**U6 snRNA-associated Sm-like protein LSm3 (LSM3) in Sus scrofa**

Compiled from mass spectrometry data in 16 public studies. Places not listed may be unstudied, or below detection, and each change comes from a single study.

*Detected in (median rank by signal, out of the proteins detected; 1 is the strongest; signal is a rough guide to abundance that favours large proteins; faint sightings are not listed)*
jejunum; #660 of 3500 (1 study)
lung; #630 of 2800 (2 studies, 350 to 920)
longissimus dorsi muscle; #1000 of 5100 (1 study)
duodenum; #920 of 3500 (1 study)
stomach pylorus; #930 of 3000 (1 study)
fermented sausage (Sus scrofa with Lactococcus lactis); #780 of 1900 (1 study)
stomach fundus; #890 of 2400 (1 study)
distal colon; #1100 of 3200 (1 study)
proximal colon; #1300 of 3500 (1 study)
peripheral blood mononuclear cells; #1200 of 2800 (1 study)
airway leukocytes; #1100 of 2400 (1 study)
pancreas; #1800 of 6500 (2 studies)
skeletal muscle; #1400 of 3000 (1 study)
heart left ventricle; #1600 of 3500 (1 study)
lung; #1300 of 2400 (1 study)
lung lower lobe; #1600 of 3200 (1 study)
right ventricle; #2100 of 5000 (1 study)
IPEC-J2 cells (Sus scrofa with Salmonella enterica); #1400 of 2100 (1 study)
left ventricle; #2200 of 5000 (1 study)
lung upper lobe; #1700 of 2900 (1 study)
left atrium; #2400 of 5200 (1 study)
ileum; #2100 of 3300 (1 study)
right atrium; #2800 of 5200 (1 study)
endometrium; #3300 of 5100 (1 study)
pancreatic ductal organoids; #5600 of 8300 (1 study)

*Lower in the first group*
longissimus dorsi muscle of large-body Lijiang pigs | 6 months vs 0 months old, large-body Lijiang pigs | 1.8-fold (n=3)